Non-selective voltage-gated ion channel VDAC2 (Vdac2) in Rattus norvegicus

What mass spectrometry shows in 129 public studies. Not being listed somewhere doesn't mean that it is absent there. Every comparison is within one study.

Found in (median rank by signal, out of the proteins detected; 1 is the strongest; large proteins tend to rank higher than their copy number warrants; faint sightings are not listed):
- spermatocytes — no. 13 of 4300 (1 study)
- spermatids — no. 15 of 4200 (1 study)
- Sertoli cells — no. 39 of 4400 (1 study)
- cerebral cortex — no. 58 of 3900 (1 study)
- oligodendrocyte precursor cells — no. 57 of 3400 (1 study)
- testis — no. 58 of 3000 (4 studies, 11 to 68)
- cerebellum molecular layer — no. 84 of 5100 (1 study)
- atrial cardiomyocytes — no. 79 of 4400 (1 study)
- cerebellar white matter — no. 96 of 4900 (1 study)
- spinal cord — no. 130 of 5500 (4 studies, 100 to 240)
- kidney tubules — no. 130 of 5900 (1 study)
- trigeminal ganglion — no. 130 of 4800 (1 study)
- submandibular gland — no. 130 of 4700 (1 study)
- PC12 cells — no. 120 of 3600 (1 study)
- left ventricle — no. 150 of 5400 (1 study)
- primitive heart tube — no. 180 of 7100 (1 study)
- spleen — no. 110 of 2600 (1 study)
- medial amygdala — no. 150 of 4500 (1 study)
- biotube graft — no. 89 of 1600 (1 study)
- left atrium — no. 170 of 5600 (1 study)
- glomerulus — no. 180 of 6200 (1 study)
- right atrium — no. 180 of 5700 (1 study)
- skeletal muscle — no. 120 of 2600 (2 studies, 55 to 200)
- heart left ventricle — no. 150 of 3300 (5 studies, 54 to 330)
- cochlea — no. 120 of 2000 (1 study)
- cardiomyocytes — no. 150 of 3000 (3 studies, 100 to 310)
- frontal cortex — no. 200 of 5800 (2 studies, 110 to 300)
- kidney — no. 170 of 4000 (6 studies, 56 to 210)
- heart — no. 120 of 2100 (14 studies, middle half 84 to 210)
- hippocampus — no. 170 of 4000 (11 studies, middle half 140 to 220)
- brain — no. 160 of 3200 (9 studies, middle half 96 to 180)
- heart ventricle — no. 140 of 2100 (1 study)
- bone marrow mesenchymal stromal cells — no. 260 of 7300 (1 study)
- INS-1E cells — no. 240 of 6300 (2 studies, 140 to 340)
- right ventricle — no. 180 of 3200 (2 studies, 150 to 200)
- cortical neurons — no. 180 of 3300 (2 studies, 47 to 310)
- prostate — no. 200 of 3900 (1 study)
- heart primordium — no. 270 of 7200 (1 study)
- muscle — no. 130 of 1400 (1 study)
- INS-1 cells — no. 240 of 5000 (1 study)
- tibialis anterior muscle — no. 95 of 640 (1 study)
- spinal dorsal horn — no. 160 of 1700 (1 study)
- colon — no. 160 of 1800 (1 study)
- cardiac fibroblasts — no. 210 of 2800 (1 study)
- cultured neuronal cells — no. 320 of 6300 (1 study)
- neocortex — no. 230 of 3300 (1 study)
- medial prefrontal cortex — no. 330 of 4500 (1 study)
- NR8383 cells — no. 310 of 3700 (2 studies, 150 to 460)
- lung — no. 380 of 5100 (3 studies, 130 to 390)
- nucleus accumbens — no. 420 of 5900 (2 studies, 81 to 750)
- skin — no. 150 of 780 (1 study)
- plantaris muscle — no. 180 of 1100 (1 study)
- liver microtissues — no. 160 of 880 (1 study)
- ovary — no. 280 of 2400 (1 study)
- astrocytes — no. 300 of 2200 (2 studies, 200 to 390)
- tendon — no. 95 of 220 (1 study)
- R28 cells — no. 420 of 4200 (1 study)
- ependymal cells — no. 220 of 1100 (1 study)
- lateral septum — no. 420 of 3800 (1 study)
- liver — no. 390 of 3000 (14 studies, middle half 290 to 450)
- blood — no. 270 of 1400 (1 study)
- C6 cells — no. 240 of 1100 (2 studies, 120 to 370)
- INS-1 832/13 cells — no. 430 of 3200 (1 study)
- gastrocnemius muscle — no. 160 of 400 (1 study)
- retina — no. 160 of 350 (1 study)
- primary hepatocytes — no. 410 of 2200 (1 study)
- cardiomyocyte-neuron co-culture — no. 460 of 2500 (1 study)
- intestinal fluid — no. 200 of 480 (1 study)
- thymus — no. 670 of 3800 (1 study)
- RCS cells — no. 680 of 3400 (1 study)
- neurointermediate lobe of pituitary — no. 1100 of 7400 (2 studies, 920 to 1200)
- periodontal ligament — no. 340 of 600 (1 study)
- NR8383 macrophages — no. 520 of 1300 (1 study)
- urine — no. 1100 of 1900 (1 study)

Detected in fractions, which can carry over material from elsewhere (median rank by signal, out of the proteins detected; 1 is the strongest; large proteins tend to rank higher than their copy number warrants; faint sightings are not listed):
- INS-1E cells, nucleus — no. 16 of 9300 (1 study)
- frontal cortex, synaptosomes — no. 51 of 6700 (1 study)
- spermatids, manchette — no. 26 of 1700 (1 study)
- striatum, membranes — no. 46 of 2400 (1 study)
- kidney, mitochondria — no. 37 of 810 (1 study)
- adrenal cortex, extracellular matrix — no. 24 of 170 (1 study)
- L6 myoblasts, membranes — no. 150 of 6200 (1 study)
- right ventricle, mitochondria — no. 98 of 2500 (1 study)
- INS-1E cells, membranes — no. 210 of 9300 (1 study)
- prefrontal cortex, synaptosomes — no. 110 of 1800 (1 study)
- hippocampus, synaptosomes — no. 140 of 2100 (1 study)
- hippocampus, synaptoneurosomes — no. 210 of 3800 (1 study)
- PC12 cells, culture medium — no. 140 of 1200 (1 study)
- heart, mitochondria — no. 130 of 790 (1 study)
- cultured neurons, membranes — no. 240 of 2300 (1 study)
- cardiomyocytes, membranes and myofilaments — no. 220 of 1500 (1 study)
- spleen, extracellular matrix extract — no. 130 of 480 (1 study)
- liver, microsomes — no. 480 of 5400 (1 study)
- NCI-H358 cells in decellularized lung scaffold, extracellular matrix extract (Homo sapiens with Rattus norvegicus) — no. 390 of 3000 (1 study)
- brain, synaptic vesicles — no. 500 of 3200 (1 study)

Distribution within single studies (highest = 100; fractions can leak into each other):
- heart 100, skeletal muscle 59, brain 57, testis 57, down to lung 13
- testis 100, kidney 56, skeletal muscle 50, lung 20
- testis 100, brain 87, kidney 54, liver 26
- angiotumoroids 100, microvascular fragment spheroids 73, tumor cell spheroids 43
- fractions of INS-1E cells: nucleus 100, whole 8, membranes 7, cytoplasm 1

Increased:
- angiotumoroids of primary rat breast tumor cells co-cultured with adipose-derived microvascular fragments in low-attachment culture vs spheroids of primary rat breast tumor cells grown in low-attachment culture | angiotumoroid (tumor cells plus microvascular fragments) vs tumor cell spheroid | 2.1x (n=4)
- membrane-enriched fraction of rat L6 myoblast cell line differentiated into myotubes | 7-day myotubes vs undifferentiated myoblasts | 1.6x (n=3)
- rat RCS chondrosarcoma cells | Torin1 vs untreated, Fam134a/b/c triple knockout | 1.5x (n=4)

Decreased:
- secreted proteins in the culture medium of rat PC12 cells | VAMP7 knockout vs wild type | 12x (n=3)

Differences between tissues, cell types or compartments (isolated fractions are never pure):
- Rattus norvegicus brain | synaptic vesicle fraction vs synaptosome fraction | 41x lower (n=3)
- Rattus norvegicus | brain vs liver | 3.4x higher (n=3)
- Rattus norvegicus | C6 glioma cells vs astrocytes | 1.7x higher (n=11)
- Rattus norvegicus INS-1E cells | cytoplasm vs total lysate | 94x lower (n=3)
- Rattus norvegicus INS-1E cells | membrane fraction vs total lysate | 1.5x lower (n=3)
- Rattus norvegicus INS-1E cells | nucleus vs total lysate | 10x higher (n=3)
- Rattus norvegicus | kidney vs lung | 2.7x higher (n=8, technical repeats)
- Rattus norvegicus | kidney vs liver | 1.9x higher (n=3)
- heart tissue of rats | left atrium vs left ventricle | 1.9x lower (n=3)
- Rattus norvegicus | liver vs brain | 3.2x lower (n=8, technical repeats)
- Rattus norvegicus | lung vs kidney | 2.9x lower (n=4)
- Rattus norvegicus | skeletal muscle vs liver, both fresh frozen | 4.7x higher (n=4)
- Rattus norvegicus | testis vs liver, both fresh frozen | 5.7x higher (n=4)
- Rattus norvegicus | testis vs kidney | 1.8x higher (n=4)
- Rattus norvegicus | testis vs liver | 3.2x higher (n=3)